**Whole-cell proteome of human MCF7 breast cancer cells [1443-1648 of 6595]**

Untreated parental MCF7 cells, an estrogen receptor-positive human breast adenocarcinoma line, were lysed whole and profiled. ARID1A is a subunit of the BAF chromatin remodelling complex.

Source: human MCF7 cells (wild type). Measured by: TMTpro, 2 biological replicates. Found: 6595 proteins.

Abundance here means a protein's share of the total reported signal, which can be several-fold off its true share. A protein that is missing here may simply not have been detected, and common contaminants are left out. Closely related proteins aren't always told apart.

Gene name	Abundance (%)
RECQL	0.019
TMTC3	0.019
WARS2	0.019
FECH	0.019
SCYL1	0.019
CACYBP	0.019
HNRNPDL	0.019
SERPINB1	0.019
RFC5	0.019
PNP	0.019
SFN	0.019
CARMIL1	0.019
NAMPT	0.019
ARFGAP1	0.019
RAP1B	0.019
EXOC1	0.019
RAP2C	0.019
TWF1	0.019
PAK1IP1	0.019
OXSR1	0.019
NOC4L	0.019
COG2	0.018
THOC7	0.018
RHOT2	0.018
CLIC4	0.018
PRKAG1	0.018
MT-CO2	0.018
KIF23	0.018
PMPCB	0.018
GSS	0.018
DNAJC7	0.018
REPS1	0.018
HEBP1	0.018
USP10	0.018
PARN	0.018
FAH	0.018
BTF3	0.018
FHOD1	0.018
PRIM1	0.018
FUS	0.018
WNK1	0.018
TBCA	0.018
CC2D1B	0.018
RABEP1	0.018
RAI14	0.018
ZMPSTE24	0.018
ALDOC	0.018
CRKL	0.018
BAIAP2	0.018
KRR1	0.018
ACOT1	0.018
ANAPC1	0.018
KIF14	0.018
DHX8	0.018
ADSS2	0.018
ARFGAP3	0.018
CLIP1	0.018
GCLC	0.018
NDUFV1	0.018
NUCKS1	0.018
METTL3	0.018
SNRPB	0.018
OS9	0.018
SSBP1	0.018
ANXA7	0.018
PSMD5	0.018
MMAB	0.018
EIF2B3	0.018
EIF3F	0.018
MRPS31	0.018
DDX31	0.018
CDC73	0.018
FARSA	0.018
ACTL6A	0.018
COPS4	0.018
RPL27A	0.018
RPL32	0.018
NUF2	0.018
MRPL15	0.018
SUGT1	0.018
COPG2	0.018
POP1	0.018
VASP	0.018
VIRMA	0.018
NRAS	0.018
CLMN	0.018
ESYT2	0.018
NSDHL	0.018
IGF2R	0.018
CNNM3	0.018
CYB5R3	0.018
ACOT7	0.018
CC2D1A	0.018
CDC16	0.018
HID1	0.018
ERMP1	0.018
NOC3L	0.018
GPT2	0.018
SNRPG	0.018
MRPL19	0.018
ATP5MJ	0.018
OSTC	0.018
RABGAP1	0.018
RAB5C	0.018
FIS1	0.018
THOP1	0.018
CANT1	0.018
MGST1	0.018
ANKRD28	0.018
DDX39A	0.018
XRN1	0.018
DDT	0.018
BCAM	0.018
ADI1	0.018
ATP6V1E1	0.018
EPS8L2	0.018
GNPDA1	0.018
RCOR1	0.018
JAK1	0.017
UBE2L3	0.017
ARF6	0.017
BPHL	0.017
WDR5	0.017
AIMP2	0.017
ARHGEF16	0.017
KIF2C	0.017
G3BP2	0.017
TSN	0.017
SYTL2	0.017
ATP5PB	0.017
KIF15	0.017
EP400	0.017
TMEM205	0.017
NUP160	0.017
TAOK3	0.017
TTF2	0.017
STRN	0.017
CLCC1	0.017
PGAM5	0.017
NUP37	0.017
SDHB	0.017
ERCC3	0.017
MAP2K2	0.017
SRPRB	0.017
PYCARD	0.017
NT5DC1	0.017
CCDC22	0.017
MIA2	0.017
WDR4	0.017
LSG1	0.017
ELAVL1	0.017
CAST	0.017
RASA1	0.017
ZMYM3	0.017
ARPC1B	0.017
HSPA14	0.017
RPL8	0.017
THNSL1	0.017
TOMM34	0.017
TRMT1L	0.017
RPRD1B	0.017
LUC7L	0.017
WASH2P	0.017
MRPL1	0.017
FAM91A1	0.017
CDV3	0.017
COG7	0.017
TJP1	0.017
NDUFA2	0.017
FLOT1	0.017
SEL1L	0.017
SPCS2	0.017
SLC4A1AP	0.017
AHSA1	0.017
SUCLG1	0.017
HACD3	0.017
TPD52	0.017
PSMD7	0.017
PPP1R10	0.017
RPL7L1	0.017
ACAD10	0.017
WDR70	0.017
GCC2	0.017
RPA3	0.017
MYG1	0.017
ANP32A	0.017
VANGL1	0.017
MIPEP	0.017
ABHD12	0.017
GNPNAT1	0.017
FAM50A	0.017
CSRP1	0.016
AKAP13	0.016
GPHN	0.016
S100A10	0.016
TSNAX	0.016
FBXO4	0.016
AP3M1	0.016
CAMK2D	0.016
EXOC3	0.016
VPS13C	0.016
CIT	0.016
RAB1A	0.016
TCEA1	0.016
PAIP1	0.016
NAA50	0.016